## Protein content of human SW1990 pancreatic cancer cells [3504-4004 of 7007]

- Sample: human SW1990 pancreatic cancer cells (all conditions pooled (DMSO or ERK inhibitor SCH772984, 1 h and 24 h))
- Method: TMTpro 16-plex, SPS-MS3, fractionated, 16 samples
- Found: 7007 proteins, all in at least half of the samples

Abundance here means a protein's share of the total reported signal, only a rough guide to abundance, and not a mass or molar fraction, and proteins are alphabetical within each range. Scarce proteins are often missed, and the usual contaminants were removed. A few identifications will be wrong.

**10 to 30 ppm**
Mth938 domain-containing protein (AAMDC); Protein AAR2 homolog (AAR2); Acyl-CoA-binding domain-containing protein 6 (ACBD6); Malonate--CoA ligase ACSF3, mitochondrial (ACSF3); Actin-related protein 5 (ACTR5); Disintegrin and metalloproteinase domain-containing protein 17 (ADAM17); Alpha-adducin (ADD1); Alcohol dehydrogenase 1C (ADH1C/ADH1B/ADH1A); AF4/FMR2 family member 4 (AFF4); Aftiphilin (AFTPH); Protein argonaute-1 (AGO1); 1-acyl-sn-glycerol-3-phosphate acyltransferase epsilon (AGPAT5); 5-aminolevulinate synthase, non-specific, mitochondrial (ALAS1); UDP-N-acetylglucosamine transferase subunit ALG13 (ALG13); Dolichyl-phosphate beta-glucosyltransferase (ALG5); Anaphase-promoting complex subunit 1 (ANAPC1); Anaphase-promoting complex subunit 5 (ANAPC5); Ankyrin repeat and LEM domain-containing protein 2 (ANKLE2); Anoctamin-10 (ANO10); DNA dC->dU-editing enzyme APOBEC-3C (APOBEC3C); Arfaptin-1 (ARFIP1); Rho GTPase-activating protein 23 (ARHGAP23); Rho guanine nucleotide exchange factor 40 (ARHGEF40); ADP-ribosylation factor-like protein 2-binding protein (ARL2BP).
ADP-ribosylation factor-like protein 6-interacting protein 1 (ARL6IP1); Arf-GAP with SH3 domain, ANK repeat and PH domain-containing protein 2 (ASAP2); Activating signal cointegrator 1 complex subunit 1 (ASCC1); Arginyl-tRNA--protein transferase 1 (ATE1); Activating transcription factor 7-interacting protein 1 (ATF7IP); Phospholipid-transporting ATPase IG (ATP11C); Calcium-transporting ATPase type 2C member 1 (ATP2C1); Renin receptor (ATP6AP2); ATP synthase mitochondrial F1 complex assembly factor 1 (ATPAF1); Serine/threonine-protein kinase ATR (ATR); Lipid droplet-regulating VLDL assembly factor AUP1 (AUP1); Cell death regulator Aven (AVEN); Late secretory pathway protein AVL9 homolog (AVL9); Tyrosine-protein kinase receptor UFO (AXL); Beta-1,3-glucosyltransferase (B3GLCT); BPTF-associated chromatin complex component 1 (BACC1); Bromodomain adjacent to zinc finger domain protein 2A (BAZ2A); BH3-interacting domain death agonist (BID); Mitotic checkpoint serine/threonine-protein kinase BUB1 beta (BUB1B); Mitochondrial protein C2orf69 (C2orf69); Uncharacterized protein C6orf47 (C6orf47); Carbonic anhydrase 13 (CA13); Splicing factor Cactin (CACTIN); Calcium/calmodulin-dependent protein kinase type II subunit gamma (CAMK2G).
Calcium-regulated heat-stable protein 1 (CARHSP1); Protein CASC3 (CASC3); Caspase-3 (CASP3); Coiled-coil domain-containing protein 137 (CCDC137); Coiled-coil domain-containing protein 43 (CCDC43); Coiled-coil domain-containing protein 50 (CCDC50); Mitochondrial potassium channel (CCDC51); Coiled-coil domain-containing protein 85C (CCDC85C); Coiled-coil domain-containing protein 9 (CCDC9); Coiled-coil domain-containing protein 9B (CCDC9B); CCN family member 2 (CCN2); Cyclin-H (CCNH); Copper chaperone for superoxide dismutase (CCS); Cell division cycle protein 20 homolog (CDC20); Pre-mRNA-processing factor 17 (CDC40); Serine/threonine-protein kinase MRCK alpha (CDC42BPA); Cdc42 effector protein 4 (CDC42EP4); Cell division control protein 45 homolog (CDC45); Cell division cycle-associated protein 2 (CDCA2); Threonylcarbamoyladenosine tRNA methylthiotransferase (CDKAL1); CCAAT/enhancer-binding protein beta (CEBPB); Centrosomal protein of 41 kDa (CEP41); Centrosomal protein of 97 kDa (CEP97); Ceramide transfer protein (CERT1).
Cilia- and flagella-associated protein 298 (CFAP298); Protein cholesin (CHLSN); Cytosolic iron-sulfur assembly component 2B (CIAO2B); CDGSH iron-sulfur domain-containing protein 2 (CISD2); Cytoskeleton-associated protein 2 (CKAP2); Calmin (CLMN); Methylosome subunit pICln (CLNS1A); Protein canopy homolog 3 (CNPY3); Protein canopy homolog 4 (CNPY4); Cytochrome c oxidase assembly factor 6 homolog (COA6); Cordon-bleu protein-like 1 (COBLL1); Conserved oligomeric Golgi complex subunit 6 (COG6); Collagen alpha-1(XVIII) chain (COL18A1); COMM domain-containing protein 6 (COMMD6); Cytochrome c oxidase assembly protein COX20, mitochondrial (COX20); Cytochrome c oxidase subunit 6C (COX6C); Cysteine-rich motor neuron 1 protein (CRIM1); Rootletin (CROCC); Cysteine and glycine-rich protein 2 (CSRP2); CTD small phosphatase-like protein 2 (CTDSPL2); Pre-mRNA-splicing factor CWC25 homolog (CWC25); Dystroglycan 1 (DAG1); Diacylglycerol lipase-beta (DAGLB); Death-associated protein kinase 3 (DAPK3).
Lariat debranching enzyme (DBR1); Discoidin, CUB and LCCL domain-containing protein 2 (DCBLD2); Deoxycytidine kinase (DCK); Dynactin subunit 5 (DCTN5); DCN1-like protein 5 (DCUN1D5); DNA damage-binding protein 2 (DDB2); Protein DDI1 homolog 2 (DDI2); Epithelial discoidin domain-containing receptor 1 (DDR1); Probable ATP-dependent RNA helicase DDX49 (DDX49); Probable ATP-dependent RNA helicase DDX52 (DDX52); Differentially expressed in FDCP 6 homolog (DEF6); Dehydrogenase/reductase SDR family member 1 (DHRS1); Dehydrogenase/reductase SDR family member 2, mitochondrial (DHRS2); Dehydrogenase/reductase SDR family member 7B (DHRS7B); Putative ATP-dependent RNA helicase DHX57 (DHX57); Mitochondrial import inner membrane translocase subunit TIM14 (DNAJC19); Deoxynucleotidyltransferase terminal-interacting protein 1 (DNTTIP1); Dedicator of cytokinesis protein 1 (DOCK1); Dedicator of cytokinesis protein 6 (DOCK6); Protein Dr1 (DR1); tRNA-dihydrouridine(20) synthase [NAD(P)+]-like (DUS2); Segment polarity protein dishevelled homolog DVL-2 (DVL2); Nondiscriminating glutamyl-tRNA synthetase EARS2, mitochondrial (EARS2); Eukaryotic elongation factor 2 kinase (EEF2K).
Histone-lysine N-methyltransferase EHMT1 (EHMT1); eIF-2-alpha kinase GCN2 (EIF2AK4); Translation initiation factor eIF2B subunit beta (EIF2B2); Eukaryotic translation initiation factor 4E transporter (EIF4ENIF1); EARP and GARP complex-interacting protein 1 (EIPR1); Very long chain fatty acid elongase 5 (ELOVL5); Elongator complex protein 2 (ELP2); ER membrane protein complex subunit 10 (EMC10); ER membrane protein complex subunit 3 (EMC3); Epithelial membrane protein 3 (EMP3); BRCA2-interacting transcriptional repressor EMSY (EMSY); DNA excision repair protein ERCC-5 (ERCC5); Endoplasmic reticulum lectin 1 (ERLEC1); Splicing factor ESS-2 homolog (ESS2); Exosome complex component RRP46 (EXOSC5); Exosome complex component RRP45 (EXOSC9); Junctional adhesion molecule A (F11R); Fatty acid-binding protein, heart (FABP3); Protein FAM161B (FAM161B); Protein FAM83D (FAM83D); Protein FAM98B (FAM98B); Fanconi anemia group D2 protein (FANCD2); FERM, ARHGEF and pleckstrin domain-containing protein 1 (FARP1); FAST kinase domain-containing protein 5, mitochondrial (FASTKD5).
F-box/WD repeat-containing protein 11 (FBXW11); Adrenodoxin, mitochondrial (FDX1); Fibroblast growth factor-binding protein 1 (FGFBP1); Four and a half LIM domains protein 3 (FHL3); Filamin A-interacting protein 1-like (FILIP1L); FAD synthase (FLAD1); Formin-like protein 1 (FMNL1); Fructosamine-3-kinase (FN3K); Formin-binding protein 1 (FNBP1); Focadhesin (FOCAD); FAD-dependent oxidoreductase domain-containing protein 1 (FOXRED1); Ferritin light chain (FTL); Plasma alpha-L-fucosidase (FUCA2); Gamma-aminobutyric acid receptor-associated protein-like 2 (GABARAPL2); N-acetylgalactosamine kinase (GALK2); Galactose mutarotase (GALM); Ganglioside-induced differentiation-associated protein 1 (GDAP1); Ribosome-releasing factor 2, mitochondrial (GFM2); Gametogenetin-binding protein 2 (GGNBP2); DNA replication complex GINS protein PSF3 (GINS3); Glycolipid transfer protein (GLTP); Dihydroxyacetone phosphate acyltransferase (GNPAT); Protein GOLM2 (GOLM2); Golgi SNAP receptor complex member 2 (GOSR2).
Protein GPR107 (GPR107); Beta-adrenergic receptor kinase 1 (GRK2); General transcription factor IIH subunit 4 (GTF2H4); General transcription factor 3C polypeptide 5 (GTF3C5); GTP-binding protein 10 (GTPBP10); G2 and S phase-expressed protein 1 (GTSE1); HAUS augmin-like complex subunit 7 (HAUS7); Protein HGH1 homolog (HGH1); HLA class I histocompatibility antigen, alpha chain E (HLA-E); Hydroxymethylglutaryl-CoA lyase, mitochondrial (HMGCL); High mobility group nucleosome-binding domain-containing protein 4 (HMGN4); Interferon-induced protein 44 (IFI44); Intraflagellar transport protein 172 homolog (IFT172); Insulin-like growth factor-binding protein 6 (IGFBP6); Inner centromere protein (INCENP); Integrator complex subunit 14 (INTS14); Integrator complex subunit 7 (INTS7); Interferon regulatory factor 2-binding protein 1 (IRF2BP1); Probable E3 ubiquitin-protein ligase IRF2BPL (IRF2BPL); Interferon regulatory factor 9 (IRF9); Insulin receptor substrate 2 (IRS2); Interferon-stimulated gene 20 kDa protein (ISG20); Pre-mRNA-splicing factor ISY1 homolog (ISY1); Inositol 1,4,5-trisphosphate-gated calcium channel ITPR1 (ITPR1).
Tyrosine-protein kinase JAK1 (JAK1); Lysine-specific demethylase 2A (KDM2A); Kinase D-interacting substrate of 220 kDa (KIDINS220); Kinesin-like protein KIF1B (KIF1B); Kinesin-like protein KIF20B (KIF20B); DNA/RNA-binding protein KIN17 (KIN); Kallikrein-10 (KLK10); Importin subunit alpha-4 (KPNA3); L-2-hydroxyglutarate dehydrogenase, mitochondrial (L2HGDH); Trans-3-hydroxy-L-proline dehydratase (L3HYPDH); Ragulator complex protein LAMTOR5 (LAMTOR5); Lipid droplet-associated hydrolase (LDAH); RNA polymerase-associated protein LEO1 (LEO1); LIM domain-containing protein 2 (LIMD2); LLGL scribble cell polarity complex component 2 (LLGL2); Leucine-rich repeat and calponin homology domain-containing protein 4 (LRCH4); Prolow-density lipoprotein receptor-related protein 1 (LRP1); Leucine-rich repeat-containing protein 42 (LRRC42); Leucine-rich repeat and WD repeat-containing protein 1 (LRWD1); Putative RNA-binding protein Luc7-like 1 (LUC7L); Protein LZIC (LZIC); Mitotic spindle assembly checkpoint protein MAD2A (MAD2L1); Melanoma-associated antigen D1 (MAGED1); m-AAA protease-interacting protein 1, mitochondrial (MAIP1).
Protein MAK16 homolog (MAK16); Mucosa-associated lymphoid tissue lymphoma translocation protein 1 (MALT1); Mitogen-activated protein kinase kinase kinase kinase 5 (MAP4K5); Mitogen-activated protein kinase 13 (MAPK13); MAP kinase-activated protein kinase 2 (MAPKAPK2); MAP/microtubule affinity-regulating kinase 3 (MARK3); Protein max (MAX); Methyl-CpG-binding domain protein 3 (MBD3); Malonyl-CoA-acyl carrier protein transacylase, mitochondrial (MCAT); Midkine (MDK); NADP-dependent malic enzyme (ME1); NADP-dependent malic enzyme, mitochondrial (ME3); Mediator of RNA polymerase II transcription subunit 1 (MED1); Mediator of RNA polymerase II transcription subunit 12 (MED12); Mediator of RNA polymerase II transcription subunit 17 (MED17); Mediator of RNA polymerase II transcription subunit 24 (MED24); N(6)-adenosine-methyltransferase non-catalytic subunit METTL14 (METTL14); Microfibrillar-associated protein 1 (MFAP1); Mitofusin-2 (MFN2); Alpha-1,6-mannosyl-glycoprotein 2-beta-N-acetylglucosaminyltransferase (MGAT2); Methylated-DNA--protein-cysteine methyltransferase (MGMT); E3 ubiquitin-protein ligase MIB1 (MIB1); MICAL-like protein 2 (MICALL2); Mesoderm induction early response protein 1 (MIER1).
Mitochondrial intermediate peptidase (MIPEP); Myeloid leukemia factor 2 (MLF2); Protein ENL (MLLT1); Melanophilin (MLPH); Mortality factor 4-like protein 2 (MORF4L2); Motile sperm domain-containing protein 2 (MOSPD2); DNA-3-methyladenine glycosylase (MPG); Myelin protein zero-like protein 1 (MPZL1); MRG/MORF4L-binding protein (MRGBP); Methylthioribose-1-phosphate isomerase (MRI1); Large ribosomal subunit protein bL17m (MRPL17); Large ribosomal subunit protein bL20m (MRPL20); Large ribosomal subunit protein uL30m (MRPL30); Large ribosomal subunit protein bL33m (MRPL33); Large ribosomal subunit protein mL49 (MRPL49); Myocardin-related transcription factor B (MRTFB); NADH-ubiquinone oxidoreductase chain 5 (MT-ND5); Translation initiation factor IF-2, mitochondrial (MTIF2); Phosphatidylinositol-3,5-bisphosphate 3-phosphatase MTMR2 (MTMR2); Poly(A) RNA polymerase, mitochondrial (MTPAP); Metaxin-1 (MTX1); Mevalonate kinase (MVK); Matrix-remodeling-associated protein 7 (MXRA7); Unconventional myosin-Va (MYO5A).
NEDD4-binding protein 1 (N4BP1); N-acylneuraminate-9-phosphatase (NANP); Asparaginyl-tRNA synthetase (NARS2); Nucleoporin NDC1 (NDC1); NADH dehydrogenase [ubiquinone] 1 alpha subcomplex subunit 12 (NDUFA12); Protein arginine methyltransferase NDUFAF7, mitochondrial (NDUFAF7); NADH dehydrogenase [ubiquinone] 1 beta subcomplex subunit 1 (NDUFB1); Adaptin ear-binding coat-associated protein 1 (NECAP1); Nuclear factor of activated T-cells 5 (NFAT5); NFATC2-interacting protein (NFATC2IP); Nuclear factor 1 B-type (NFIB); NFU1 iron-sulfur cluster scaffold homolog, mitochondrial (NFU1); NF-X1-type zinc finger protein NFXL1 (NFXL1); Neuroguidin (NGDN); NHS-like protein 3 (NHSL3); NIF3-like protein 1 (NIF3L1); Protein NipSnap homolog 1 (NIPSNAP1); Nucleolar MIF4G domain-containing protein 1 (NOM1); Nucleolar protein 9 (NOP9); Carboxyl-terminal PDZ ligand of neuronal nitric oxide synthase protein (NOS1AP); NPC intracellular cholesterol transporter 1 (NPC1); Neuroplastin (NPTN); N-terminal Xaa-Pro-Lys N-methyltransferase 1 (NTMT1); Cancer-related nucleoside-triphosphatase (NTPCR).
Tudor-interacting repair regulator protein (NUDT16L1); Numb-like protein (NUMBL); Obscurin-like protein 1 (OBSL1); OCIA domain-containing protein 1 (OCIAD1); Inositol polyphosphate 5-phosphatase OCRL (OCRL); Centriole and centriolar satellite protein OFD1 (OFD1); Origin recognition complex subunit 3 (ORC3); Protein OS-9 (OS9); Oxysterol-binding protein-related protein 2 (OSBPL2); OTU domain-containing protein 4 (OTUD4); Esterase OVCA2 (OVCA2); Prolyl 4-hydroxylase subunit alpha-2 (P4HA2); Phosphofurin acidic cluster sorting protein 1 (PACS1); p21-activated protein kinase-interacting protein 1 (PAK1IP1); Paralemmin-1 (PALM); Beta-parvin (PARVB); PAX3- and PAX7-binding protein 1 (PAXBP1); Myomegalin (PDE4DIP); Peroxisomal biogenesis factor 3 (PEX3); Phosphorylase b kinase regulatory subunit alpha, skeletal muscle isoform (PHKA1); Pleckstrin homology-like domain family A member 1 (PHLDA1); GPI-anchor transamidase component PIGU (PIGU); Phosphatidylinositol 3-kinase regulatory subunit beta (PIK3R2); Phosphoinositide 3-kinase regulatory subunit 4 (PIK3R4).
PITH domain-containing protein 1 (PITHD1); Membrane-associated phosphatidylinositol transfer protein 1 (PITPNM1); 1-phosphatidylinositol 4,5-bisphosphate phosphodiesterase gamma-2 (PLCG2); Pleckstrin homology domain-containing family G member 3 (PLEKHG3); Plexin-A1 (PLXNA1); Phosphomannomutase 1 (PMM1); Bifunctional polynucleotide phosphatase/kinase (PNKP); DNA polymerase alpha subunit B (POLA2); Serum paraoxonase/arylesterase 2 (PON2); Ribonuclease P protein subunit p29 (POP4); Peptidyl-prolyl cis-trans isomerase-like 3 (PPIL3); Inositol hexakisphosphate and diphosphoinositol-pentakisphosphate kinase 2 (PPIP5K2); Protein phosphatase 1B (PPM1B); E3 ubiquitin-protein ligase PPP1R11 (PPP1R11); Phosphatidylinositol 3,4,5-trisphosphate-dependent Rac exchanger 1 protein (PREX1); DNA primase small subunit (PRIM1); Protein kinase C alpha type (PRKCA); Protein kinase C delta type (PRKCD); Protein kinase C iota type (PRKCI); Major prion protein (PRNP); Pre-mRNA-splicing factor 38A (PRPF38A); Ribose-phosphate pyrophosphokinase 1 (PRPS1); Peroxiredoxin-like 2A (PRXL2A); N-acetyltaurine hydrolase (PTER).
Prostaglandin F2 receptor negative regulator (PTGFRN); Protein tyrosine phosphatase type IVA 2 (PTP4A2); Tyrosine-protein phosphatase non-receptor type 14 (PTPN14); Tyrosine-protein phosphatase non-receptor type 9 (PTPN9); Receptor-type tyrosine-protein phosphatase F (PTPRF); Pumilio homolog 2 (PUM2); Transcriptional regulator QRICH1 (QRICH1); Sulfhydryl oxidase 1 (QSOX1); Ras-related protein Rab-27A (RAB27A); Ras-related protein Rab-31 (RAB31); Ras-related protein Rab-3D (RAB3D); Ras-related protein Rab-6D (RAB6D/RAB6C); Ras-related protein Rab-8B (RAB8B); Rab GTPase-binding effector protein 2 (RABEP2); Rab5 GDP/GTP exchange factor (RABGEF1); E3 ubiquitin-protein ligase RAD18 (RAD18); UV excision repair protein RAD23 homolog A (RAD23A); Ral GTPase-activating protein subunit alpha-1 (RALGAPA1); Ras-specific guanine nucleotide-releasing factor RalGPS2 (RALGPS2); RNA guanine-N7 methyltransferase activating subunit (RAMAC/RAMACL); Ran-binding protein 6 (RANBP6); Probable arginine--tRNA ligase, mitochondrial (RARS2); Ras GTPase-activating protein 3 (RASA3); RNA-binding protein 6 (RBM6).
Receptor expression-enhancing protein 3 (REEP3); RNA exonuclease 4 (REXO4); Replication factor C subunit 1 (RFC1); Replication factor C subunit 3 (RFC3); RanBP2-like and GRIP domain-containing protein 3 (RGPD3); Regulator of G-protein signaling 10 (RGS10); Rapamycin-insensitive companion of mTOR (RICTOR); Rab-interacting lysosomal protein (RILP); RAD50-interacting protein 1 (RINT1); Serine/threonine-protein kinase RIO1 (RIOK1); Ribosomal oxygenase 2 (RIOX2); Ribonuclease H2 subunit C (RNASEH2C); E3 ubiquitin-protein ligase RNF14 (RNF14); E3 ubiquitin-protein ligase RNF25 (RNF25); mRNA-capping enzyme (RNGTT); Replication protein A 32 kDa subunit (RPA2); RNA polymerase II-associated protein 1 (RPAP1); Ribonuclease P protein subunit p30 (RPP30); Ribonuclease P protein subunit p40 (RPP40); Ribosomal protein S6 kinase beta-1 (RPS6KB1); Ribonucleoside-diphosphate reductase subunit M2 B (RRM2B); Rhotekin (RTKN); RUS family member 1 (RUSF1); Secretory carrier-associated membrane protein 3 (SCAMP3).
Sec1 family domain-containing protein 2 (SCFD2); Stromal cell-derived factor 2-like protein 1 (SDF2L1); Histone-lysine N-methyltransferase SETD2 (SETD2); Sphingosine-1-phosphate lyase 1 (SGPL1); SHC SH2 domain-binding protein 1 (SHCBP1); Shiftless antiviral inhibitor of ribosomal frameshifting protein (SHFL); Sedoheptulokinase (SHPK); Shootin-1 (SHTN1); NAD-dependent protein deacetylase sirtuin-2 (SIRT2); Sodium-dependent phosphate transporter 1 (SLC20A1); ADP/ATP translocase 1 (SLC25A4); Long-chain fatty acid transport protein 3 (SLC27A3); Solute carrier family 38 member 10 (SLC38A10); Antileukoproteinase (SLPI); Structural maintenance of chromosomes protein 6 (SMC6); Sorting nexin-4 (SNX4); Sorting nexin-9 (SNX9); Sorbin and SH3 domain-containing protein 2 (SORBS2); SPARC (SPARC); Protein Spindly (SPDL1); Protein sprouty homolog 4 (SPRY4); Squalene monooxygenase (SQLE); Proto-oncogene tyrosine-protein kinase Src (SRC); Suppressor of tumorigenicity 7 protein (ST7).
StAR-related lipid transfer protein 13 (STARD13); Double-stranded RNA-binding protein Staufen homolog 2 (STAU2); STEAP1 protein (STEAP1/STEAP1B); Metalloreductase STEAP3 (STEAP3); Stromal interaction molecule 1 (STIM1); STE20/SPS1-related proline-alanine-rich protein kinase (STK39); Syntaxin-18 (STX18); Syntaxin-7 (STX7); Syntaxin-binding protein 1 (STXBP1); Small vasohibin-binding protein (SVBP); Synaptogyrin-1 (SYNGR1); Synaptojanin-2 (SYNJ2); Transforming acidic coiled-coil-containing protein 2 (TACC2); Threonine--tRNA ligase, mitochondrial (TARS2); Tax1-binding protein 1 (TAX1BP1); TBC1 domain family member 8B (TBC1D8B); TBC1 domain family member 9 (TBC1D9); TATA-box-binding protein (TBP/TBPL2); Transcription elongation factor A protein-like 4 (TCEAL4); V-type proton ATPase 116 kDa subunit a 3 (TCIRG1); Alpha-globin transcription factor CP2 (TFCP2); Homeobox protein TGIF2 (TGIF2); Thrombomodulin (THBD); THO complex subunit 5 (THOC5).
THO complex subunit 7 (THOC7); tRNA (guanine(6)-N(2))-methyltransferase THUMP3 (THUMPD3); Mitochondrial import inner membrane translocase subunit Tim10 (TIMM10); Mitochondrial import inner membrane translocase subunit Tim8 A (TIMM8A); Serine/threonine-protein kinase tousled-like 2 (TLK2); Transmembrane emp24 domain-containing protein 4 (TMED4); Complex I assembly factor TMEM126B, mitochondrial (TMEM126B); Cell cycle control protein 50A (TMEM30A); Transmembrane protein 70, mitochondrial (TMEM70); TRAF2 and NCK-interacting protein kinase (TNIK); Toll-interacting protein (TOLLIP); Target of Myb1 membrane trafficking protein (TOM1); Tonsoku-like protein (TONSL); Apoptosis-stimulating of p53 protein 2 (TP53BP2); Tumor protein p53-inducible protein 11 (TP53I11); EKC/KEOPS complex subunit TP53RK (TP53RK); Tumor necrosis factor receptor type 1-associated DEATH domain protein (TRADD); Trafficking protein particle complex subunit 1 (TRAPPC1); Trafficking protein particle complex subunit 12 (TRAPPC12); Trafficking protein particle complex subunit 4 (TRAPPC4); Tripartite motif-containing protein 2 (TRIM2); E3 ubiquitin-protein ligase TRIM33 (TRIM33); Tripartite motif-containing protein 5 (TRIM5); Pseudouridylate synthase TRUB1 (TRUB1).
TSC22 domain family protein 4 (TSC22D4); tRNA-splicing endonuclease subunit Sen34 (TSEN34); Tetratricopeptide repeat protein 4 (TTC4); Transcription termination factor 2 (TTF2); TELO2-interacting protein 2 (TTI2); Titin (TTN); Alpha-tocopherol transfer protein-like (TTPAL); Tuftelin (TUFT1); Thioredoxin-interacting protein (TXNIP); Thioredoxin reductase 2, mitochondrial (TXNRD2); UDP-N-acetylhexosamine pyrophosphorylase-like protein 1 (UAP1L1); NEDD8-conjugating enzyme UBE2F (UBE2F); Ubiquitin-conjugating enzyme E2 S (UBE2S); Ubiquitin-like domain-containing CTD phosphatase 1 (UBLCP1); Ubiquinol-cytochrome c reductase complex assembly factor 4 (UQCC4); Ubiquinol-cytochrome c reductase complex assembly factor 6 (UQCC6); Upstream stimulatory factor 2 (USF2); Ubiquitin carboxyl-terminal hydrolase 48 (USP48); UV radiation resistance-associated gene protein (UVRAG); Proto-oncogene vav (VAV1); Protein virilizer homolog (VIRMA); Vacuolar protein sorting-associated protein 11 homolog (VPS11); Syndetin (VPS50); Vacuolar protein sorting-associated protein 52 homolog (VPS52).
Vacuolar protein sorting-associated protein 8 homolog (VPS8); Vesicle transport through interaction with t-SNAREs homolog 1A (VTI1A); Vesicle transport through interaction with t-SNAREs homolog 1B (VTI1B); WD repeat-containing protein 44 (WDR44); WD repeat-containing protein 55 (WDR55); WD repeat-containing protein 74 (WDR74); DNA repair protein XRCC4 (XRCC4); Tyrosine-protein kinase Yes (YES1); Zinc finger CCCH-type antiviral protein 1-like (ZC3HAV1L); Zinc finger C3HC-type protein 1 (ZC3HC1); Zinc finger CCHC domain-containing protein 8 (ZCCHC8); Palmitoyltransferase ZDHHC5 (ZDHHC5); AN1-type zinc finger protein 6 (ZFAND6); Zinc finger protein-like 1 (ZFPL1); Zinc finger FYVE domain-containing protein 16 (ZFYVE16); Zinc finger CCCH-type with G patch domain-containing protein (ZGPAT); Zinc finger MIZ domain-containing protein 1 (ZMIZ1); Zinc finger MYM-type protein 3 (ZMYM3); Zinc finger protein 330 (ZNF330); Zinc finger protein 592 (ZNF592); Zinc finger protein 706 (ZNF706).